Mus musculus Nav2 Neuron navigator 2

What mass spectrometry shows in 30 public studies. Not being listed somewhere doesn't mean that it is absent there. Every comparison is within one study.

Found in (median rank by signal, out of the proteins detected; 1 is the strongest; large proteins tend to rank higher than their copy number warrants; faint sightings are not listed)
• nucleus pulposus [no. 910 of 4300 (1 study)]
• RAW264.7 cells (Mus musculus with Streptococcus suis) [no. 980 of 2800 (1 study)]
• Hoxb8-derived macrophages [no. 1900 of 4300 (1 study)]
• podocytes [no. 2500 of 7400 (1 study)]
• MIN6 cells [no. 3200 of 8300 (1 study)]
• cortical neurons [no. 3400 of 8600 (1 study)]
• kidney [no. 4100 of 11000 (1 study)]
• liver [no. 3700 of 7400 (8 studies, middle half 3500 to 4200)]
• heart [no. 2900 of 4500 (3 studies, 2000 to 3400)]
• IMG microglial cells [no. 4000 of 7700 (2 studies, 3400 to 4500)]
• NIH-3T3 cells [no. 3800 of 6800 (1 study)]
• pluripotent stem cells [no. 4500 of 7000 (1 study)]
• brain [no. 6900 of 9900 (1 study)]

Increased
• epiblast-like cells differentiated for 48 h from mouse J1 embryonic stem cells vs naive mouse J1 embryonic stem cells cultured in 2i/LIF; epiblast-like cells (48 h differentiation) vs naive embryonic stem cells, both wild type: 2-fold (n=3)
• mouse embryonic stem cell-derived gastruloids; 48 h vs 0 h: 5.1-fold (n=3)
• mouse embryonic stem cell-derived gastruloids; 72 h vs 0 h: quantified only in 72 h (n=3)

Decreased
• mouse embryonic fibroblasts and early iPSC colonies during reprogramming with Yamanaka factors; CYLD-deficient vs wild-type, day 4 of reprogramming: quantified only in WT day 4 (n=3)
• mouse embryonic stem cell-derived gastruloids; 120 h vs 0 h: quantified only in 0 h (n=3)
• immortalized adult-derived mouse microglial (IMG) cells; interleukin-4 (24 h) vs untreated, in Kdm5b knockout cells: 1.6-fold (n=3)
• pancreatic islets of female mice; beta-cell Vps41 knockout vs floxed control: 3.3-fold (n=3)

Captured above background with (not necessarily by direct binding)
• anti-KLF5 and control IgG immunoprecipitations from mouse trophoblast stem cells; KLF5 antibody pull-down vs IgG control: quantified only in TSC KLF5 (n=3)

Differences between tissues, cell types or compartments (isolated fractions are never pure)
• Mus musculus; liver vs brain: 1.5-fold higher (n=2)

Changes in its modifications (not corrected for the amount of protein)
• S1034 phosphorylation (V9GXT3): hippocampus of adult male C57BL/6N mice; pilocarpine-induced status epilepticus vs mock treatment, both 24 h after, diazepam given to both: 2.1-fold higher (n=4)
• S1036 phosphorylation (V9GXT3): hippocampus of adult male C57BL/6N mice; pilocarpine-induced status epilepticus vs mock treatment, both 24 h after, diazepam given to both: 1.6-fold higher (n=4)
• S1042 phosphorylation (V9GXT3): hippocampus of adult male C57BL/6N mice; pilocarpine-induced status epilepticus vs mock treatment, both 24 h after, diazepam given to both: 1.6-fold higher (n=4)
• S1112 phosphorylation (V9GXT3): hippocampus of adult male C57BL/6N mice; pilocarpine-induced status epilepticus vs mock treatment, both 24 h after, diazepam given to both: 1.4-fold higher (n=4)
• S1173 phosphorylation (E9Q842): Erk1-knockout, Erk2-null mouse embryonic stem cells expressing analogue-sensitive Erk2 Q103A and inducible cRAF-ErT2; 4OHT induction of cRAF-ErT2 (2 h) vs non-induced, both with DMSO: 2.1-fold higher (n=3)
• S1173 phosphorylation (E9Q842): Erk1-knockout, Erk2-null mouse embryonic stem cells expressing analogue-sensitive Erk2 Q103A and inducible cRAF-ErT2; 1-NM-PP1 vs DMSO pretreatment, both with 4OHT induction: 1.8-fold lower (n=3)
• S1853 phosphorylation (V9GXT3): mouse embryonic stem cells grown in SILAC medium; cisplatin (5 µM, 4 h) vs untreated: 1.5-fold higher (n=6)
• S1853 phosphorylation (V9GXT3): mouse embryonic stem cells grown in SILAC medium; etoposide (0.5 µM, 4 h) vs untreated: 1.5-fold higher (n=2)
• S1860 phosphorylation (V9GXT3): mouse embryonic stem cells grown in SILAC medium; etoposide (0.5 µM, 4 h) vs untreated: 1.6-fold lower (n=2)
• S229 phosphorylation (V9GXT3): hippocampus of adult male C57BL/6N mice; pilocarpine-induced status epilepticus vs mock treatment, both 24 h after, diazepam given to both: 2.1-fold higher (n=4)
• S516 phosphorylation (E9Q842): ULK1/ULK2 double knockout mouse embryonic fibroblasts; HBSS starvation (1 h) vs fed DMEM, in ULK1-re-expressing cells: 1.7-fold lower (n=5)